SNRNP27, Small nuclear ribonucleoprotein U4/U6.U5 subunit 27 in Chlorocebus sabaeus

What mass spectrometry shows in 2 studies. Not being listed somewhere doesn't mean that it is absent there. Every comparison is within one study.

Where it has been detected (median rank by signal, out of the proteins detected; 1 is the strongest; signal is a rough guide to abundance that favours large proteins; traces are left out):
- Vero E6 cells (Chlorocebus sabaeus with Severe acute respiratory syndrome coronavirus 2)  no. 3200 of 6100 (1 study)
- Vero E6 cells  no. 3200 of 6100 (1 study)
- COS-7 cells  no. 5400 of 7900 (1 study)